**Escherichia coli Histidine-binding periplasmic protein (hisJ)**

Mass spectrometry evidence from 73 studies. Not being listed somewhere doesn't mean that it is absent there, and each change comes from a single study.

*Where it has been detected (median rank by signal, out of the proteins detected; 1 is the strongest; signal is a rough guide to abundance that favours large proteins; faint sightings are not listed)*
- cultured cells (Escherichia coli with Piromyces finnis); rank 370 of 1600 (1 study)
- cultured cells; rank 410 of 1700 (64 studies, middle half 240 to 730)
- biofilm; rank 680 of 2100 (2 studies, 520 to 830)
- cultured cells (Escherichia coli with Escherichia virus T7); rank 860 of 2700 (1 study)
- cultured cells (Escherichia coli with Escherichia phage hildybeyeler); rank 830 of 2400 (1 study)
- SNU-C5 cells (Homo sapiens with Escherichia coli); rank 5800 of 9100 (1 study)

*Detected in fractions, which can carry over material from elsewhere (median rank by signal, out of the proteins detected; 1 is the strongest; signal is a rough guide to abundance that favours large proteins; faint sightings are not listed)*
- cultured cells, insoluble fraction; rank 120 of 2100 (1 study)
- culture medium (Escherichia phage lambda with Escherichia coli); rank 170 of 1500 (1 study)
- cultured cells, soluble fraction; rank 210 of 2100 (1 study)
- cultured cells, extracellular vesicles; rank 170 of 580 (1 study)
- cultured cells, protein aggregates; rank 390 of 2400 (1 study)

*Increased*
- norvaline added vs no addition, editing-deficient IleRS with clpB deletion — Escherichia coli K-12 cells — 2.3-fold (n=4)
- norvaline added vs no addition, editing-deficient IleRS — Escherichia coli K-12 cells — 2-fold (n=4)
- aerobic vs anaerobic growth, wild type — Escherichia coli K-12 MG1655 cells grown in MOPS glucose minimal medium — 1.6-fold (n=3)
- early stationary phase vs exponential phase — Escherichia coli K-12 DH5α cells grown in M9LB medium — 1.6-fold (n=3)
- K4M-derived strains (cnFDH) vs K4e parent (psFDH), during mevalonate production — formatotrophic engineered Escherichia coli strains carrying a mevalonate pathway plasmid, grown on formate and glucose — 1.9-fold (n=4)
- K4M* strain vs K4e parental strain, during mevalonate production — engineered formatotrophic Escherichia coli K4 strains carrying the mevalonate pathway plasmid — 1.9-fold (n=4)
- evolved K4Me1 vs K4e parental strain, during mevalonate production — engineered formatotrophic Escherichia coli K4 strains carrying the mevalonate pathway plasmid — 2-fold (n=4)
- evolved K4Me2 vs K4e parental strain, during mevalonate production — engineered formatotrophic Escherichia coli K4 strains carrying the mevalonate pathway plasmid — 1.7-fold (n=4)
- K4M* strain vs K4e parental strain — engineered formatotrophic Escherichia coli K4 strains — 2-fold (n=3); this study has 2 more such comparisons
- argR deletion vs wild type, both in glucose plus L-arginine — Escherichia coli BW25113 cells grown in M9 minimal medium — 4.4-fold (n=3)
- argR deletion vs wild type, both in glucose plus casamino acids — Escherichia coli BW25113 cells grown in M9 minimal medium — 4.6-fold (n=3)
- stationary phase (22 h) vs exponential phase (3 h) — Escherichia coli BLR(DE3) cells grown in Luria Bertani broth — 1.8-fold (n=5)
- evolved clones after 18 rounds of adaptive evolution vs starting unevolved strain — engineered fermentation-deficient Escherichia coli CM15 strain expressing the rBOX fatty-alcohol pathway, grown on glucose in M9 medium — 5.8-fold (n=3)
- Resc4 expression vs natural metC expression — soluble fraction of E. coli delta metC cells grown in minimal medium to stationary phase — 1.7-fold (n=3)
- EPEC-1 infection (2 h) vs uninfected — human SNU-C5 colorectal cancer cells — 29-fold (n=2)
- EPEC-2 infection (2 h) vs uninfected — human SNU-C5 colorectal cancer cells — 22-fold (n=2)
- EPEC-1 TirAA infection (2 h) vs uninfected — human SNU-C5 colorectal cancer cells — 32-fold (n=2)

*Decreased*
- pta mutant vs wild type — Escherichia coli cells — 1.7-fold (n=3)
- periplasmic hGH production (DsbA signal peptide) vs empty vector — Escherichia coli W3110 Δrha cells carrying a rhamnose-inducible expression vector, grown in LB — quantified only in empty vector (n=3)
- periplasmic hGH production (OmpA signal peptide) vs empty vector — Escherichia coli W3110 Δrha cells carrying a rhamnose-inducible expression vector, grown in LB — quantified only in empty vector (n=3)
- periplasmic hGH production (PhoA signal peptide) vs empty vector — Escherichia coli W3110 Δrha cells carrying a rhamnose-inducible expression vector, grown in LB — quantified only in empty vector (n=3)
- 90 min outgrowth vs stationary phase (0 min) — Escherichia coli K-12 cells growing in LB — 1.6-fold (n=2)
- nitroxoline-resistant mutant M1 vs wild type — Escherichia coli ATCC 25922 grown to early stationary phase in Mueller-Hinton broth — 5.4-fold (n=4)
- nitroxoline-resistant mutant M7 vs wild type — Escherichia coli ATCC 25922 grown to early stationary phase in Mueller-Hinton broth — 1.5-fold (n=4)
- nitroxoline-resistant mutant M10 vs wild type — Escherichia coli ATCC 25922 grown to early stationary phase in Mueller-Hinton broth — 6.5-fold (n=4)
- lon E240K suppressor vs rnpA49 parent, both at 30 C — Escherichia coli K-12 MG1655 cultures — 1.7-fold (n=2)
- lon E240K suppressor vs rnpA49 parent, both at 40 C — Escherichia coli K-12 MG1655 cultures — 1.4-fold (n=2)
- recA deletion vs wild type, both treated with ciprofloxacin — Escherichia coli ATCC 25922 cultures in LB medium — 1.8-fold (n=6)
- glucose plus L-arginine vs glucose only, wild type — Escherichia coli BW25113 cells grown in M9 minimal medium — 2.8-fold (n=3)
- glucose plus casamino acids vs glucose only, wild type — Escherichia coli BW25113 cells grown in M9 minimal medium — 4.7-fold (n=3)
- glucose plus L-arginine vs glucose only, strain LY177 — Escherichia coli cells grown in M9 minimal medium — 2.7-fold (n=3)
- glucose plus casamino acids vs glucose only, strain LY177 — Escherichia coli cells grown in M9 minimal medium — 4.8-fold (n=3)

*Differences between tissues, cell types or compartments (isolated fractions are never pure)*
- Tris/Triton X-100-soluble fraction vs Tris-soluble fraction — Escherichia coli K-12 MG1655 cells grown in LB to early stationary phase — quantified only in Tris-soluble (n=3)
- outer membrane vesicles vs parent whole bacteria — Escherichia coli cultured cells — 2.3-fold lower (n=3)